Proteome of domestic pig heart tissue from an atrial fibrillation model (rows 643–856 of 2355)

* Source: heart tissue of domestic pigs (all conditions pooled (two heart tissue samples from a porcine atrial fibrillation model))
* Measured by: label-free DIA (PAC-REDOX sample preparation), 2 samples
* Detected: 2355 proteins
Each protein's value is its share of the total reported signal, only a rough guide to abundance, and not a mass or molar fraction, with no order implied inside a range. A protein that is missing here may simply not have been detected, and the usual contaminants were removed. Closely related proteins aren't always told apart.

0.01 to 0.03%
A0A075B7H9 (Ig-like domain-containing protein); A0A287A4Q2; A0A287AX04; A0A4X1UAF0 (Uncharacterized protein); A0A5G2QM05 (Ig-like domain-containing protein); A0A8W4FGK7 (Ig-like domain-containing protein); AAMDC (Mth938 domain-containing protein); ABCE1 (ATP-binding cassette sub-family E member 1); ABHD11 (sn-1-specific diacylglycerol lipase ABHD11); ABHD14B (Putative protein-lysine deacylase ABHD14B); ACAD10 (Acyl-CoA dehydrogenase family member 10); ACP1 (Low molecular weight phosphotyrosine protein phosphatase); ACSS3 (Acyl-CoA synthetase short-chain family member 3, mitochondrial); ACY1 (Aminoacylase-1); ACYP2 (Acylphosphatase-2).
AHCY (Adenosylhomocysteinase); AHNAK (AHNAK nucleoprotein); AK2 (Adenylate kinase 2, mitochondrial); AKR1A1 (Aldo-keto reductase family 1 member A1); ANP32A (Acidic leucine-rich nuclear phosphoprotein 32 family member); ANXA4 (Annexin A4); ANXA7 (Annexin); APMAP (Adipocyte plasma membrane-associated protein); ASAH1 (Acid ceramidase); ATE1 (Arginyl-tRNA--protein transferase 1); BCAM (Basal cell adhesion molecule); BCKDHA (2-oxoisovalerate dehydrogenase subunit alpha); BCKDHB (3-methyl-2-oxobutanoate dehydrogenase (2-methylpropanoyl-transferring)); BCL2L13 (BCL2 like 13); BPHL (Biphenyl hydrolase like).
BSG (Basigin); BZW2 (eIF5-mimic protein 1); C1QBP (Complement component 1 Q subcomponent-binding protein, mitochondrial); CA4 (Carbonic anhydrase 4); CAPN2 (Calpain-2 catalytic subunit); CAPNS1 (Calpain small subunit 1); CCDC141 (Coiled-coil domain-containing protein 141); CCT2 (T-complex protein 1 subunit beta); CCT4 (T-complex protein 1 subunit delta); CCT5 (T-complex protein 1 subunit epsilon); CCT6A (Chaperonin containing TCP1 subunit 6A); CCT7 (T-complex protein 1 subunit eta); CFB (Complement factor B); CISD2 (CDGSH iron-sulfur domain-containing protein 2); CLIC1 (Chloride intracellular channel protein).
CNN1 (Calponin-1); COA3 (Cytochrome c oxidase assembly factor 3); COL18A1 (Collagen alpha-1(XVIII) chain); COMT (Catechol O-methyltransferase); COQ5 (2-methoxy-6-polyprenyl-1,4-benzoquinol methylase, mitochondrial); CPNE3 (Copine-3); CRYL1 (Lambda-crystallin homolog); CTNNA3 (Catenin alpha 3); CTSB (Cathepsin B); CYB5A (Cytochrome b5); DDAH2 (DDAH family member 2, ADMA-independent); DDOST (Dolichyl-diphosphooligosaccharide--protein glycosyltransferase 48 kDa subunit); DNAJA3 (DnaJ heat shock protein family (Hsp40) member A3); DST (Dystonin); DUSP3 (Dual specificity protein phosphatase).
DYNLL2 (Dynein light chain); ECI2 (Enoyl-CoA delta isomerase 2); EEF1B (Elongation factor 1-beta); EEF1D (Elongation factor 1-delta); EEF1G (Elongation factor 1-gamma); EHD4 (EH domain containing 4); ELOB (Elongin-B); EML1 (EMAP like 1); EPB41L2 (Protein 4.1); EPB41L3 (Protein 4.1); EPHX1 (Epoxide hydrolase 1); EPHX2 (Bifunctional epoxide hydrolase 2); ESD (S-formylglutathione hydrolase); EZR (Ezrin); F13A1 (Coagulation factor XIII A chain).
FARSA (phenylalanine--tRNA ligase); FBN1 (Fibrillin-1); FGD4 (Dynamin-1-like protein); FGG (Fibrinogen gamma chain); FITM1 (Fat storage-inducing transmembrane protein 1); FTH1 (Ferritin); GBE1 (1,4-alpha-glucan-branching enzyme); GLMN (Glomulin, FKBP associated protein); GLRX3 (Glutaredoxin 3); GNAQ (Guanine nucleotide-binding protein G(q) subunit alpha); GPX4 (Phospholipid hydroperoxide glutathione peroxidase); GSR (Glutathione reductase); H1-10 (H1.10 linker histone); HMGB1 (High mobility group protein B1); HNMT (Histamine N-methyltransferase).
HNRNPA1 (Heteroous nuclear ribonucleoprotein A1); HNRNPAB (Heterogeneous nuclear ribonucleoprotein A/B); HOGA1 (4-hydroxy-2-oxoglutarate aldolase, mitochondrial); HSD17B12 (Very-long-chain 3-oxoacyl-CoA reductase); HSD17B8 ((3R)-3-hydroxyacyl-CoA dehydrogenase); HSPA4 (Heat shock 70 kDa protein 4); HUWE1 (E3 ubiquitin-protein ligase HUWE1); IGHM (Ig mu chain C region); ILK (Scaffold protein ILK); IMPA1 (Inositol monophosphatase 1); IPO9 (Importin 9); ITIH2 (Inter-alpha-trypsin inhibitor heavy chain H2); LA-DRB-d (HLA class II histocompatibility antigen, DRB1-4 beta chain isoform X2); LANCL1 (Glutathione S-transferase LANCL1); LCP1 (Lymphocyte cytosolic protein 1).
LDHA (L-lactate dehydrogenase A chain); LETM1 (Mitochondrial proton/calcium exchanger protein); LIMS1 (LIM and senescent cell antigen-like-containing domain protein); LOC100153899 (Serpin domain-containing protein); LOC100156325 (Serpin domain-containing protein); LPP (LIM domain containing preferred translocation partner in lipoma); LTBP4 (Latent-transforming growth factor beta-binding protein 4); MACF1 (Microtubule actin crosslinking factor 1); MACROH2A1 (Core histone macro-H2A); MAT2B (Methionine adenosyltransferase 2 subunit beta); MCCC1 (Methylcrotonyl-CoA carboxylase subunit 1); MT-ATP8 (ATP synthase F(0) complex subunit 8); MVP (Major vault protein); MYL9 (Myosin regulatory light polypeptide 9); MYOT (Myotilin).
NACA (Nascent polypeptide associated complex subunit alpha); NAXD (ATP-dependent (S)-NAD(P)H-hydrate dehydratase); NHLRC2 (NHL repeat-containing protein 2); NME3 (Nucleoside diphosphate kinase); NPEPPS (Aminopeptidase); NUDT19 (Acyl-coenzyme A diphosphatase NUDT19); OCIAD1 (OCIA domain-containing protein 1); OLA1 (Obg-like ATPase 1); ORM1 (Alpha-1-acid glycoprotein); P4HB (Protein disulfide-isomerase); PABPC4 (Polyadenylate-binding protein); PACSIN3 (Protein kinase C and casein kinase substrate in neurons 3); PAK2 (non-specific serine/threonine protein kinase); PALMD (Palmdelphin); PBDC1 (Polysaccharide biosynthesis domain containing 1).
PDIA6 (Protein disulfide-isomerase A6); PDK3 (Protein-serine/threonine kinase); PGAM5 (Serine/threonine-protein phosphatase PGAM5, mitochondrial); PRKAR1A (cAMP-dependent protein kinase type I-alpha regulatory subunit); PROCR (Protein C receptor); PRPS1 (Ribose-phosphate pyrophosphokinase 1); PSMA3 (Proteasome subunit alpha type); PSMA7 (Proteasome subunit alpha type); PSMB1 (Proteasome subunit beta); PSMB6 (Proteasome subunit beta); PSMC3 (Proteasome 26S subunit, ATPase 3); PSMC6 (26S proteasome regulatory subunit 10B); PTGES2 (Prostaglandin E synthase 2); PTGR2 (Prostaglandin reductase 2); PTPMT1 (Protein tyrosine phosphatase mitochondrial 1).
QDPR (Dihydropteridine reductase); RAB5B (RAB5B, member RAS onco family); RAB7A (Ras-related protein Rab-7a); RHOC (Ras homolog family member C); RIDA (2-iminobutanoate/2-iminopropanoate deaminase); RNH1 (Ribonuclease inhibitor); RPL13 (Large ribosomal subunit protein eL13); RPL18 (Large ribosomal subunit protein eL18); RPL22 (Large ribosomal subunit protein eL22); RPL24 (Large ribosomal subunit protein eL24); RPL26L1 (60S ribosomal protein L26-like 1 isoform X1); RPL27 (Large ribosomal subunit protein eL27); RPL30 (Large ribosomal subunit protein eL30); RPL35 (Large ribosomal subunit protein uL29); RPL5 (Large ribosomal subunit protein uL18).
RPL7A (60S ribosomal protein L7a); RPLP0 (Large ribosomal subunit protein uL10); RPS10 (Small ribosomal subunit protein eS10); RPS15A (40S ribosomal protein S15a); RPS19 (Small ribosomal subunit protein eS19); RPS21 (Small ribosomal subunit protein eS21); RPS3A (Small ribosomal subunit protein eS1); RPS7 (40S ribosomal protein S7); RPS8 (40S ribosomal protein S8); RRBP1 (Ribosome-binding protein 1); RUVBL2 (RuvB-like helicase); SCCPDH (Saccharopine dehydrogenase-like oxidoreductase); SEC31A (Protein transport protein Sec31A); SEPTIN7 (Septin); SERPINA3-2 (Alpha-1-antichymotrypsin 2).
SERPINB1 (Leukocyte elastase inhibitor); SERPINB2 (Serpin family B member 2); SERPINC1 (Antithrombin-III); SERPIND1 (Heparin cofactor 2); SGCG (Gamma-sarcoglycan); SKP1 (S-phase kinase-associated protein 1); SLA-DRA1 (MHC class II DR-alpha); SLC8A1 (Sodium/calcium exchanger 1); SMTN (Smoothelin); SNTB2 (Beta-2-syntrophin); SPR (Sepiapterin reductase); SRSF3 (Serine/arginine-rich splicing factor 3); STK38L (non-specific serine/threonine protein kinase); SYNCRIP (Synaptotagmin binding cytoplasmic RNA interacting protein); TCP1 (T-complex protein 1 subunit alpha).
TFAM (Transcription factor A, mitochondrial); TINAGL1 (Tubulointerstitial nephritis antigen like 1); tkt (Transketolase); TLN2 (Talin 2); TMED10 (Transmembrane emp24 domain-containing protein 10); TMEM43 (Transmembrane protein 43); TMEM70 (Transmembrane protein 70); TNS1 (Tensin 1); TNXB (Tenascin XB); TPP1 (Tripeptidyl-peptidase 1); TRAP1 (Heat shock protein 75 kDa, mitochondrial); TXNDC17 (Thioredoxin domain-containing protein 17); TXNDC5 (Thioredoxin domain-containing protein 5); TXNRD2 (thioredoxin-disulfide reductase (NADPH)); UBE2V1 (Ubiquitin conjugating enzyme E2 V1).
UGP2 (UTP--glucose-1-phosphate uridylyltransferase); USP5 (Ubiquitin carboxyl-terminal hydrolase); VTN (Vitronectin); YWHAB (Tyrosine 3-monooxygenase/tryptophan 5-monooxygenase activation protein beta).